# CTSD, Cathepsin D, Canis lupus

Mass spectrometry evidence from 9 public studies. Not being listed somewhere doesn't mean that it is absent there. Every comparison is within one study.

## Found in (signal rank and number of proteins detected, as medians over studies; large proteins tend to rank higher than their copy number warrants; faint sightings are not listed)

  endothelial colony-forming cells [#120 of 7200 (1 study)]
  MDCK cells (Canis lupus familiaris with Influenza A virus) [#160 of 1300 (1 study)]
  SI-6 cells (Canis lupus familiaris with Influenza A virus) [#190 of 1300 (1 study)]
  cerebrospinal fluid [#260 of 1000 (1 study)]
  mammary tumor [#410 of 2000 (1 study)]
  MDCK cells [#280 of 630 (1 study)]

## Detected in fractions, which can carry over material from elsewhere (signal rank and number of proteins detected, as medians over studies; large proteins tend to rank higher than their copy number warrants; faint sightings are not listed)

  adipose-derived mesenchymal stem cells, culture medium [#100 of 580 (2 studies, 97 to 110)]
  MDCK cells, extracellular vesicles [#190 of 780 (1 study)]
  cerebrospinal fluid, SEC fraction 5 [#270 of 1200 (1 study)]
  cerebrospinal fluid, depleted of abundant proteins [#260 of 1100 (1 study)]
  cerebrospinal fluid, extracellular vesicles [#380 of 1300 (1 study)]
  cecum, mucus [#660 of 2700 (1 study)]
  distal colon, mucus [#800 of 3600 (1 study)]